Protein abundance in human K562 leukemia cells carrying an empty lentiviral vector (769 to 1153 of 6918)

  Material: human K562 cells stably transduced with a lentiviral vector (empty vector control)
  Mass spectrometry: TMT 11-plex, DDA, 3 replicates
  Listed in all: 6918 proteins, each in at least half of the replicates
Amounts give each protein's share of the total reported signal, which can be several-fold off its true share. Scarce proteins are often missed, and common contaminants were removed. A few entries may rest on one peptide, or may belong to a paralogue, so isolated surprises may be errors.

769. CORO1B (Coronin-1B): 210 ppm
770. TMCO1 (Calcium load-activated calcium channel): 210 ppm
771. MSH6 (DNA mismatch repair protein Msh6): 210 ppm
772. TRIM25 (E3 ubiquitin/ISG15 ligase TRIM25): 210 ppm
773. FDXR (NADPH:adrenodoxin oxidoreductase, mitochondrial): 210 ppm
774. BOLA2 (BolA-like protein 2): 210 ppm
775. BRIX1 (Ribosome biogenesis protein BRX1 homolog): 210 ppm
776. VRK1 (Serine/threonine-protein kinase VRK1): 210 ppm
777. SRRT (Serrate RNA effector molecule homolog): 210 ppm
778. PSMD12 (26S proteasome non-ATPase regulatory subunit 12): 210 ppm
779. NUDT21 (Cleavage and polyadenylation specificity factor subunit 5): 210 ppm
780. SMYD5 (Protein-lysine N-trimethyltransferase SMYD5): 210 ppm
781. PHF6 (PHD finger protein 6): 210 ppm
782. TECR (Very-long-chain enoyl-CoA reductase): 210 ppm
783. THRAP3 (Thyroid hormone receptor-associated protein 3): 210 ppm
784. TMA7 (Translation machinery-associated protein 7): 210 ppm
785. FHL3 (Four and a half LIM domains protein 3): 210 ppm
786. ACY1 (Aminoacylase-1): 210 ppm
787. SARNP (SAP domain-containing ribonucleoprotein): 210 ppm
788. ZYX (Zyxin): 200 ppm
789. SMC4 (Structural maintenance of chromosomes protein 4): 200 ppm
790. DNPH1 (5-hydroxymethyl-dUMP N-hydrolase): 200 ppm
791. ADK (Adenosine kinase): 200 ppm
792. RPS27 (Small ribosomal subunit protein eS27): 200 ppm
793. RRM1 (Ribonucleoside-diphosphate reductase large subunit): 200 ppm
794. MRPS27 (Small ribosomal subunit protein mS27): 200 ppm
795. HNRNPUL2 (Heterogeneous nuclear ribonucleoprotein U-like protein 2): 200 ppm
796. KIF5B (Kinesin-1 heavy chain): 200 ppm
797. LRRC47 (Leucine-rich repeat-containing protein 47): 200 ppm
798. HSPH1 (Heat shock protein 105 kDa): 200 ppm
799. TOMM70 (Mitochondrial import receptor subunit TOM70): 200 ppm
800. PAK2 (Serine/threonine-protein kinase PAK 2): 200 ppm
801. SNRPC (U1 small nuclear ribonucleoprotein C): 200 ppm
802. RPL36 (Large ribosomal subunit protein eL36): 200 ppm
803. TRIP13 (Pachytene checkpoint protein 2 homolog): 200 ppm
804. GFPT1 (Glutamine--fructose-6-phosphate aminotransferase [isomerizing] 1): 200 ppm
805. UBAP2L (Ubiquitin-associated protein 2-like): 200 ppm
806. SSR4 (Translocon-associated protein subunit delta): 200 ppm
807. RDX (Radixin): 200 ppm
808. ABCF1 (ATP-binding cassette sub-family F member 1): 200 ppm
809. GLUD1 (Glutamate dehydrogenase 1, mitochondrial): 200 ppm
810. SEPTIN2 (Septin-2): 190 ppm
811. MTHFD1 (C-1-tetrahydrofolate synthase, cytoplasmic): 190 ppm
812. EFHD2 (EF-hand domain-containing protein D2): 190 ppm
813. ECI2 (Enoyl-CoA delta isomerase 2): 190 ppm
814. YWHAQ (14-3-3 protein theta): 190 ppm
815. SEPTIN7 (Septin-7): 190 ppm
816. TK1 (Thymidine kinase, cytosolic): 190 ppm
817. PFKP (ATP-dependent 6-phosphofructokinase, platelet type): 190 ppm
818. SRP68 (Signal recognition particle subunit SRP68): 190 ppm
819. RRM2 (Ribonucleoside-diphosphate reductase subunit M2): 190 ppm
820. NMT1 (Glycylpeptide N-tetradecanoyltransferase 1): 190 ppm
821. UGP2 (UTP--glucose-1-phosphate uridylyltransferase): 190 ppm
822. NSDHL (Sterol-4-alpha-carboxylate 3-dehydrogenase, decarboxylating): 190 ppm
823. ALDH18A1 (Delta-1-pyrroline-5-carboxylate synthase): 190 ppm
824. SPN (Leukosialin): 190 ppm
825. S100A11 (Protein S100-A11): 190 ppm
826. PDAP1 (28 kDa heat- and acid-stable phosphoprotein): 190 ppm
827. SPCS2 (Signal peptidase complex subunit 2): 190 ppm
828. TMED9 (Transmembrane emp24 domain-containing protein 9): 190 ppm
829. SNRPE (Small nuclear ribonucleoprotein E): 190 ppm
830. SMARCA5 (SWI/SNF-related matrix-associated actin-dependent regulator of chromatin subfamily A member 5): 190 ppm
831. DNM1L (Dynamin-1-like protein): 190 ppm
832. HNRNPCL3 (Heterogeneous nuclear ribonucleoprotein C-like 3): 190 ppm
833. PES1 (Pescadillo homolog): 190 ppm
834. SNRPA1 (U2 small nuclear ribonucleoprotein A'): 190 ppm
835. CHMP4B (Charged multivesicular body protein 4b): 190 ppm
836. QARS1 (Glutamine--tRNA ligase): 190 ppm
837. NPEPPS (Puromycin-sensitive aminopeptidase): 190 ppm
838. GNAI3 (Guanine nucleotide-binding protein G(i) subunit alpha-3): 190 ppm
839. RNH1 (Ribonuclease inhibitor): 190 ppm
840. HP1BP3 (Heterochromatin protein 1-binding protein 3): 190 ppm
841. PTPN1 (Tyrosine-protein phosphatase non-receptor type 1): 190 ppm
842. CIAPIN1 (Anamorsin): 190 ppm
843. DNAJA1 (DnaJ homolog subfamily A member 1): 190 ppm
844. PAFAH1B3 (Platelet-activating factor acetylhydrolase IB subunit alpha1): 190 ppm
845. SRSF6 (Serine/arginine-rich splicing factor 6): 180 ppm
846. UPF1 (Regulator of nonsense transcripts 1): 180 ppm
847. MSH2 (DNA mismatch repair protein Msh2): 180 ppm
848. LETM1 (Mitochondrial proton/calcium exchanger protein): 180 ppm
849. BCAT1 (Branched-chain-amino-acid aminotransferase, cytosolic): 180 ppm
850. GRB2 (Growth factor receptor-bound protein 2): 180 ppm
851. AP2M1 (AP-2 complex subunit mu): 180 ppm
852. ANXA7 (Annexin A7): 180 ppm
853. ECHS1 (Enoyl-CoA hydratase, mitochondrial): 180 ppm
854. DHX30 (ATP-dependent RNA helicase DHX30): 180 ppm
855. RRP12 (RRP12-like protein): 180 ppm
856. NUP62 (Nuclear pore glycoprotein p62): 180 ppm
857. REXO2 (Oligoribonuclease, mitochondrial): 180 ppm
858. MYL4 (Myosin light chain 4): 180 ppm
859. PPAT (Amidophosphoribosyltransferase): 180 ppm
860. SEPTIN9 (Septin-9): 180 ppm
861. SACM1L (Phosphatidylinositol-3-phosphatase SAC1): 180 ppm
862. OXCT1 (Succinyl-CoA:3-ketoacid coenzyme A transferase 1, mitochondrial): 180 ppm
863. QPRT (Nicotinate-nucleotide pyrophosphorylase [carboxylating]): 180 ppm
864. CCNB1 (G2/mitotic-specific cyclin-B1): 180 ppm
865. SF3A3 (Splicing factor 3A subunit 3): 180 ppm
866. SLC25A4 (ADP/ATP translocase 1): 180 ppm
867. MYO18A (Unconventional myosin-XVIIIa): 180 ppm
868. RBM17 (Splicing factor 45): 180 ppm
869. FDPS (Farnesyl pyrophosphate synthase): 180 ppm
870. SEC11A (Signal peptidase complex catalytic subunit SEC11A): 180 ppm
871. LSM7 (U6 snRNA-associated Sm-like protein LSm7): 180 ppm
872. DYNC1LI1 (Cytoplasmic dynein 1 light intermediate chain 1): 180 ppm
873. CDV3 (Protein CDV3 homolog): 180 ppm
874. ATP5MG (ATP synthase F(0) complex subunit g, mitochondrial): 180 ppm
875. SEC61A1 (Protein transport protein Sec61 subunit alpha isoform 1): 180 ppm
876. PRPS2 (Ribose-phosphate pyrophosphokinase 2): 180 ppm
877. CTTN (Src substrate cortactin): 180 ppm
878. PPP2CA (Serine/threonine-protein phosphatase 2A catalytic subunit alpha isoform): 180 ppm
879. NUP155 (Nuclear pore complex protein Nup155): 170 ppm
880. NOC2L (Nucleolar complex protein 2 homolog): 170 ppm
881. LMAN1 (Protein ERGIC-53): 170 ppm
882. HDLBP (Vigilin): 170 ppm
883. DNMT1 (DNA (cytosine-5)-methyltransferase 1): 170 ppm
884. AHNAK (Neuroblast differentiation-associated protein AHNAK): 170 ppm
885. TPR (Nucleoprotein TPR): 170 ppm
886. CHD4 (Chromodomain-helicase-DNA-binding protein 4): 170 ppm
887. PRPF40A (Pre-mRNA-processing factor 40 homolog A): 170 ppm
888. XPO7 (Exportin-7): 170 ppm
889. CCDC124 (Coiled-coil domain-containing protein 124): 170 ppm
890. NSFL1C (NSFL1 cofactor p47): 170 ppm
891. TOMM20 (Mitochondrial import receptor subunit TOM20 homolog): 170 ppm
892. ADSL (Adenylosuccinate lyase): 170 ppm
893. RHOA (Transforming protein RhoA): 170 ppm
894. ARPC2 (Actin-related protein 2/3 complex subunit 2): 170 ppm
895. AFG3L2 (Mitochondrial inner membrane m-AAA protease component AFG3L2): 170 ppm
896. ARF4 (ADP-ribosylation factor 4): 170 ppm
897. CNN2 (Calponin-2): 170 ppm
898. TSG101 (Tumor susceptibility gene 101 protein): 170 ppm
899. BAZ1B (Tyrosine-protein kinase BAZ1B): 170 ppm
900. RHEB (GTP-binding protein Rheb): 170 ppm
901. COTL1 (Coactosin-like protein): 170 ppm
902. RNPEP (Aminopeptidase B): 170 ppm
903. CTSC (Dipeptidyl peptidase 1): 170 ppm
904. DVL3 (Segment polarity protein dishevelled homolog DVL-3): 170 ppm
905. MICOS13 (MICOS complex subunit MIC13): 170 ppm
906. CSNK2A1 (Casein kinase II subunit alpha): 170 ppm
907. VAT1 (Synaptic vesicle membrane protein VAT-1 homolog): 170 ppm
908. CTPS1 (CTP synthase 1): 170 ppm
909. SFXN1 (Sideroflexin-1): 170 ppm
910. ERH (Enhancer of rudimentary homolog): 170 ppm
911. USP5 (Ubiquitin carboxyl-terminal hydrolase 5): 170 ppm
912. CTH (Cystathionine gamma-lyase): 170 ppm
913. DCXR (L-xylulose reductase): 170 ppm
914. PNN (Pinin): 160 ppm
915. CTNND1 (Catenin delta-1): 160 ppm
916. CLEC16A (Protein CLEC16A): 160 ppm
917. KIF2C (Kinesin-like protein KIF2C): 160 ppm
918. YBX1 (Y-box-binding protein 1): 160 ppm
919. YKT6 (Synaptobrevin homolog YKT6): 160 ppm
920. HK1 (Hexokinase-1): 160 ppm
921. PSMG2 (Proteasome assembly chaperone 2): 160 ppm
922. LSM2 (U6 snRNA-associated Sm-like protein LSm2): 160 ppm
923. SNRPG (Small nuclear ribonucleoprotein G): 160 ppm
924. DPP3 (Dipeptidyl peptidase 3): 160 ppm
925. CHCHD3 (MICOS complex subunit MIC19): 160 ppm
926. CNDP2 (Cytosolic non-specific dipeptidase): 160 ppm
927. DDX19A (ATP-dependent RNA helicase DDX19A): 160 ppm
928. SRPRB (Signal recognition particle receptor subunit beta): 160 ppm
929. TAF15 (TATA-binding protein-associated factor 2N): 160 ppm
930. SEC22B (Vesicle-trafficking protein SEC22b): 160 ppm
931. TPT1 (Translationally-controlled tumor protein): 160 ppm
932. NNT (NAD(P) transhydrogenase, mitochondrial): 160 ppm
933. TBRG4 (FAST kinase domain-containing protein 4): 160 ppm
934. ITPA (Inosine triphosphate pyrophosphatase): 160 ppm
935. FUBP3 (Far upstream element-binding protein 3): 160 ppm
936. DNTTIP2 (Deoxynucleotidyltransferase terminal-interacting protein 2): 160 ppm
937. MAPK14 (Mitogen-activated protein kinase 14): 160 ppm
938. PITHD1 (PITH domain-containing protein 1): 160 ppm
939. FTSJ3 (pre-rRNA 2'-O-ribose RNA methyltransferase FTSJ3): 160 ppm
940. PCM1 (Pericentriolar material 1 protein): 160 ppm
941. SEC24C (Protein transport protein Sec24C): 160 ppm
942. ATP5MF (ATP synthase F(0) complex subunit f, mitochondrial): 160 ppm
943. MAD2L1 (Mitotic spindle assembly checkpoint protein MAD2A): 160 ppm
944. RPP38 (Ribonuclease P protein subunit p38): 160 ppm
945. ARHGEF2 (Rho guanine nucleotide exchange factor 2): 160 ppm
946. TNFRSF8 (Tumor necrosis factor receptor superfamily member 8): 160 ppm
947. TIMM44 (Mitochondrial import inner membrane translocase subunit TIM44): 160 ppm
948. CTNNBL1 (Beta-catenin-like protein 1): 160 ppm
949. NUP205 (Nuclear pore complex protein Nup205): 160 ppm
950. HEXB (Beta-hexosaminidase subunit beta): 160 ppm
951. ATP5F1D (ATP synthase F(1) complex subunit delta, mitochondrial): 160 ppm
952. LUC7L3 (Luc7-like protein 3): 160 ppm
953. EIF2A (Eukaryotic translation initiation factor 2A): 160 ppm
954. AKR7A2 (Aflatoxin B1 aldehyde reductase member 2): 160 ppm
955. RPS21 (Small ribosomal subunit protein eS21): 160 ppm
956. SRSF9 (Serine/arginine-rich splicing factor 9): 160 ppm
957. WDR82 (WD repeat-containing protein 82): 160 ppm
958. RFC2 (Replication factor C subunit 2): 160 ppm
959. GRHPR (Glyoxylate reductase/hydroxypyruvate reductase): 160 ppm
960. NSUN2 (RNA cytosine C(5)-methyltransferase NSUN2): 160 ppm
961. SRPRA (Signal recognition particle receptor subunit alpha): 160 ppm
962. ATP6V1E1 (V-type proton ATPase subunit E 1): 160 ppm
963. COLGALT1 (Procollagen galactosyltransferase 1): 160 ppm
964. SERPINB9 (Serpin B9): 160 ppm
965. LMNB2 (Lamin-B2): 160 ppm
966. MGST3 (Glutathione S-transferase 3, mitochondrial): 150 ppm
967. MRPL19 (Large ribosomal subunit protein bL19m): 150 ppm
968. PRAME (Melanoma antigen preferentially expressed in tumors): 150 ppm
969. CAD (Multifunctional protein CAD): 150 ppm
970. PKLR (Pyruvate kinase PKLR): 150 ppm
971. PSMB4 (Proteasome subunit beta type-4): 150 ppm
972. ATXN10 (Ataxin-10): 150 ppm
973. UROD (Uroporphyrinogen decarboxylase): 150 ppm
974. IGF2BP3 (Insulin-like growth factor 2 mRNA-binding protein 3): 150 ppm
975. HNRNPUL1 (Heterogeneous nuclear ribonucleoprotein U-like protein 1): 150 ppm
976. RRS1 (Ribosome biogenesis regulatory protein homolog): 150 ppm
977. NDUFS2 (NADH dehydrogenase [ubiquinone] iron-sulfur protein 2, mitochondrial): 150 ppm
978. MYO1C (Unconventional myosin-Ic): 150 ppm
979. HCFC1 (Host cell factor 1): 150 ppm
980. PRPF6 (Pre-mRNA-processing factor 6): 150 ppm
981. ASH2L (Set1/Ash2 histone methyltransferase complex subunit ASH2): 150 ppm
982. UBE2D2 (Ubiquitin-conjugating enzyme E2 D2): 150 ppm
983. SORD (Sorbitol dehydrogenase): 150 ppm
984. DYNLL2 (Dynein light chain 2, cytoplasmic): 150 ppm
985. NUP133 (Nuclear pore complex protein Nup133): 150 ppm
986. CHERP (Calcium homeostasis endoplasmic reticulum protein): 150 ppm
987. SMS (Spermine synthase): 150 ppm
988. MRPS16 (Small ribosomal subunit protein bS16m): 150 ppm
989. ABCF2 (ATP-binding cassette sub-family F member 2): 150 ppm
990. NAA50 (N-alpha-acetyltransferase 50): 150 ppm
991. DFFA (DNA fragmentation factor subunit alpha): 150 ppm
992. SLC25A6 (ADP/ATP translocase 3): 150 ppm
993. USP15 (Ubiquitin carboxyl-terminal hydrolase 15): 150 ppm
994. PNPT1 (Polyribonucleotide nucleotidyltransferase 1, mitochondrial): 150 ppm
995. TNIK (TRAF2 and NCK-interacting protein kinase): 150 ppm
996. NOB1 (RNA-binding protein NOB1): 150 ppm
997. ACTN1 (Alpha-actinin-1): 150 ppm
998. WDR77 (Methylosome protein WDR77): 150 ppm
999. ATP2A2 (Sarcoplasmic/endoplasmic reticulum calcium ATPase 2): 150 ppm
1000. B2M (Beta-2-microglobulin): 150 ppm
1001. CDC5L (Cell division cycle 5-like protein): 150 ppm
1002. DCTPP1 (dCTP pyrophosphatase 1): 150 ppm
1003. COPZ1 (Coatomer subunit zeta-1): 150 ppm
1004. IPO9 (Importin-9): 150 ppm
1005. THOP1 (Thimet oligopeptidase): 150 ppm
1006. SRP72 (Signal recognition particle subunit SRP72): 150 ppm
1007. ATP6V1B2 (V-type proton ATPase subunit B, brain isoform): 150 ppm
1008. MAP2K1 (Dual specificity mitogen-activated protein kinase kinase 1): 150 ppm
1009. RANBP2 (E3 SUMO-protein ligase RanBP2): 150 ppm
1010. PDHB (Pyruvate dehydrogenase E1 component subunit beta, mitochondrial): 150 ppm
1011. FKBP5 (Peptidyl-prolyl cis-trans isomerase FKBP5): 150 ppm
1012. FAF1 (FAS-associated factor 1): 150 ppm
1013. ATXN2L (Ataxin-2-like protein): 150 ppm
1014. FLOT2 (Flotillin-2): 140 ppm
1015. ANAPC7 (Anaphase-promoting complex subunit 7): 140 ppm
1016. ACSL3 (Fatty acid CoA ligase Acsl3): 140 ppm
1017. CARS1 (Cysteine--tRNA ligase, cytoplasmic): 140 ppm
1018. YWHAH (14-3-3 protein eta): 140 ppm
1019. SMC3 (Structural maintenance of chromosomes protein 3): 140 ppm
1020. NUP214 (Nuclear pore complex protein Nup214): 140 ppm
1021. COX6C (Cytochrome c oxidase subunit 6C): 140 ppm
1022. EIF4A2 (Eukaryotic initiation factor 4A-II): 140 ppm
1023. NDUFS1 (NADH-ubiquinone oxidoreductase 75 kDa subunit, mitochondrial): 140 ppm
1024. CAPN2 (Calpain-2 catalytic subunit): 140 ppm
1025. LASP1 (LIM and SH3 domain protein 1): 140 ppm
1026. TARDBP (TAR DNA-binding protein 43): 140 ppm
1027. MOV10 (Helicase MOV-10): 140 ppm
1028. ARPC1B (Actin-related protein 2/3 complex subunit 1B): 140 ppm
1029. PBK (Lymphokine-activated killer T-cell-originated protein kinase): 140 ppm
1030. PSPC1 (Paraspeckle component 1): 140 ppm
1031. AP2S1 (AP-2 complex subunit sigma): 140 ppm
1032. MTA2 (Metastasis-associated protein MTA2): 140 ppm
1033. TOMM40 (Mitochondrial import receptor subunit TOM40 homolog): 140 ppm
1034. PALLD (Palladin): 140 ppm
1035. UBLCP1 (Ubiquitin-like domain-containing CTD phosphatase 1): 140 ppm
1036. HEATR1 (HEAT repeat-containing protein 1): 140 ppm
1037. GALE (UDP-glucose 4-epimerase): 140 ppm
1038. AKR1A1 (Aldo-keto reductase family 1 member A1): 140 ppm
1039. TPP1 (Tripeptidyl-peptidase 1): 140 ppm
1040. SRRM2 (Serine/arginine repetitive matrix protein 2): 140 ppm
1041. UFD1 (Ubiquitin recognition factor in ER-associated degradation protein 1): 140 ppm
1042. CDC42 (Cell division control protein 42 homolog): 140 ppm
1043. EMD (Emerin): 140 ppm
1044. IDH3A (Isocitrate dehydrogenase [NAD] subunit alpha, mitochondrial): 140 ppm
1045. HIBCH (3-hydroxyisobutyryl-CoA hydrolase, mitochondrial): 140 ppm
1046. ITGB1 (Integrin beta-1): 140 ppm
1047. PGLS (6-phosphogluconolactonase): 140 ppm
1048. PPHLN1 (Periphilin-1): 140 ppm
1049. ALDH9A1 (4-trimethylaminobutyraldehyde dehydrogenase): 140 ppm
1050. BYSL (Bystin): 140 ppm
1051. NKRF (NF-kappa-B-repressing factor): 140 ppm
1052. GLRX3 (Glutaredoxin-3): 140 ppm
1053. GNB1 (Guanine nucleotide-binding protein G(I)/G(S)/G(T) subunit beta-1): 140 ppm
1054. CUL1 (Cullin-1): 140 ppm
1055. PREPL (Prolyl endopeptidase-like): 140 ppm
1056. UQCRB (Cytochrome b-c1 complex subunit 7): 140 ppm
1057. AP1B1 (AP-1 complex subunit beta-1): 140 ppm
1058. CPSF7 (Cleavage and polyadenylation specificity factor subunit 7): 140 ppm
1059. R3HCC1 (R3H and coiled-coil domain-containing protein 1): 140 ppm
1060. AIFM1 (Apoptosis-inducing factor 1, mitochondrial): 140 ppm
1061. PAFAH1B1 (Platelet-activating factor acetylhydrolase IB subunit beta): 140 ppm
1062. PFDN5 (Prefoldin subunit 5): 140 ppm
1063. TBCE (Tubulin-specific chaperone E): 140 ppm
1064. ASAH1 (Acid ceramidase): 130 ppm
1065. HEMGN (Hemogen): 130 ppm
1066. MRPS23 (Small ribosomal subunit protein mS23): 130 ppm
1067. NIPBL (Nipped-B-like protein): 130 ppm
1068. SRSF2 (Serine/arginine-rich splicing factor 2): 130 ppm
1069. RO60 (RNA-binding protein RO60): 130 ppm
1070. TXNL1 (Thioredoxin-like protein 1): 130 ppm
1071. PGM3 (Phosphoacetylglucosamine mutase): 130 ppm
1072. APEH (Acylamino-acid-releasing enzyme): 130 ppm
1073. PLEC (Plectin): 130 ppm
1074. GCLM (Glutamate--cysteine ligase regulatory subunit): 130 ppm
1075. RRP15 (RRP15-like protein): 130 ppm
1076. SMCHD1 (Structural maintenance of chromosomes flexible hinge domain-containing protein 1): 130 ppm
1077. ADAR (Double-stranded RNA-specific adenosine deaminase): 130 ppm
1078. NOP58 (Nucleolar protein 58): 130 ppm
1079. ELP1 (Elongator complex protein 1): 130 ppm
1080. UMPS (Uridine 5'-monophosphate synthase): 130 ppm
1081. KPNA4 (Importin subunit alpha-3): 130 ppm
1082. SMC1A (Structural maintenance of chromosomes protein 1A): 130 ppm
1083. CHORDC1 (Cysteine and histidine-rich domain-containing protein 1): 130 ppm
1084. PDLIM1 (PDZ and LIM domain protein 1): 130 ppm
1085. RRBP1 (Ribosome-binding protein 1): 130 ppm
1086. HNRNPLL (Heterogeneous nuclear ribonucleoprotein L-like): 130 ppm
1087. SNRNP40 (U5 small nuclear ribonucleoprotein 40 kDa protein): 130 ppm
1088. COX7B (Cytochrome c oxidase subunit 7B, mitochondrial): 130 ppm
1089. HSD17B4 (Peroxisomal multifunctional enzyme type 2): 130 ppm
1090. PGM2 (Phosphopentomutase): 130 ppm
1091. ACSM3 (Acyl-coenzyme A synthetase ACSM3, mitochondrial): 130 ppm
1092. NUP210 (Nuclear pore membrane glycoprotein 210): 130 ppm
1093. BOP1 (Ribosome biogenesis protein BOP1): 130 ppm
1094. PDHA1 (Pyruvate dehydrogenase E1 component subunit alpha, somatic form, mitochondrial): 130 ppm
1095. DDX56 (Probable ATP-dependent RNA helicase DDX56): 130 ppm
1096. NDUFA6 (NADH dehydrogenase [ubiquinone] 1 alpha subcomplex subunit 6): 130 ppm
1097. ANK1 (Ankyrin-1): 130 ppm
1098. NDUFA4 (Cytochrome c oxidase subunit NDUFA4): 130 ppm
1099. SUMO1 (Small ubiquitin-related modifier 1): 130 ppm
1100. WDR12 (Ribosome biogenesis protein WDR12): 130 ppm
1101. SLC25A24 (Mitochondrial adenyl nucleotide antiporter SLC25A24): 130 ppm
1102. RPF2 (Ribosome production factor 2 homolog): 130 ppm
1103. RPLP1 (Large ribosomal subunit protein P1): 130 ppm
1104. CCAR1 (Cell division cycle and apoptosis regulator protein 1): 130 ppm
1105. PRKACA (cAMP-dependent protein kinase catalytic subunit alpha): 130 ppm
1106. DRG1 (Developmentally-regulated GTP-binding protein 1): 130 ppm
1107. SNAP29 (Synaptosomal-associated protein 29): 130 ppm
1108. WDR43 (WD repeat-containing protein 43): 130 ppm
1109. LCMT1 (Leucine carboxyl methyltransferase 1): 130 ppm
1110. GAGE7 (G antigen 7): 130 ppm
1111. DHFR (Dihydrofolate reductase): 130 ppm
1112. CDK11A (Cyclin-dependent kinase 11A): 130 ppm
1113. CTBP1 (C-terminal-binding protein 1): 130 ppm
1114. SAMSN1 (SAM domain-containing protein SAMSN-1): 130 ppm
1115. EXOSC10 (Exosome complex component 10): 130 ppm
1116. USP7 (Ubiquitin carboxyl-terminal hydrolase 7): 130 ppm
1117. RPS6KA3 (Ribosomal protein S6 kinase alpha-3): 130 ppm
1118. PPME1 (Protein phosphatase methylesterase 1): 130 ppm
1119. AP3D1 (AP-3 complex subunit delta-1): 130 ppm
1120. VASP (Vasodilator-stimulated phosphoprotein): 130 ppm
1121. CD2AP (CD2-associated protein): 130 ppm
1122. SMARCC1 (SWI/SNF complex subunit SMARCC1): 130 ppm
1123. GMPR (GMP reductase 1): 130 ppm
1124. SUCLG1 (Succinate--CoA ligase [ADP/GDP-forming] subunit alpha, mitochondrial): 130 ppm
1125. CLTA (Clathrin light chain A): 130 ppm
1126. FKBP8 (Peptidyl-prolyl cis-trans isomerase FKBP8): 130 ppm
1127. ARPC5 (Actin-related protein 2/3 complex subunit 5): 130 ppm
1128. ACTL6A (Actin-like protein 6A): 130 ppm
1129. POLR2B (DNA-directed RNA polymerase II subunit RPB2): 130 ppm
1130. CLNS1A (Methylosome subunit pICln): 130 ppm
1131. EIF4E (Eukaryotic translation initiation factor 4E): 130 ppm
1132. PREP (Prolyl endopeptidase): 130 ppm
1133. PCBD1 (Pterin-4-alpha-carbinolamine dehydratase): 130 ppm
1134. RFC5 (Replication factor C subunit 5): 130 ppm
1135. LAMTOR3 (Ragulator complex protein LAMTOR3): 130 ppm
1136. PPT1 (Palmitoyl-protein thioesterase 1): 130 ppm
1137. BAG2 (BAG family molecular chaperone regulator 2): 130 ppm
1138. OSBP (Oxysterol-binding protein 1): 130 ppm
1139. HADH (Hydroxyacyl-coenzyme A dehydrogenase, mitochondrial): 130 ppm
1140. CBX5 (Chromobox protein homolog 5): 130 ppm
1141. EDC4 (Enhancer of mRNA-decapping protein 4): 130 ppm
1142. CAPG (Macrophage-capping protein): 130 ppm
1143. PRKAG1 (5'-AMP-activated protein kinase subunit gamma-1): 130 ppm
1144. DDX27 (Probable ATP-dependent RNA helicase DDX27): 130 ppm
1145. PDLIM5 (PDZ and LIM domain protein 5): 130 ppm
1146. UTP4 (U3 small nucleolar RNA-associated protein 4 homolog): 130 ppm
1147. NOL7 (U3 small nucleolar RNA-associated protein NOL7): 130 ppm
1148. MAP1LC3B2 (Microtubule-associated protein 1 light chain 3 beta 2): 130 ppm
1149. UBR4 (E3 ubiquitin-protein ligase UBR4): 130 ppm
1150. SMARCD1 (SWI/SNF-related matrix-associated actin-dependent regulator of chromatin subfamily D member 1): 130 ppm
1151. NUP107 (Nuclear pore complex protein Nup107): 130 ppm
1152. SON (Protein SON): 130 ppm
1153. BTF3 (Transcription factor BTF3): 130 ppm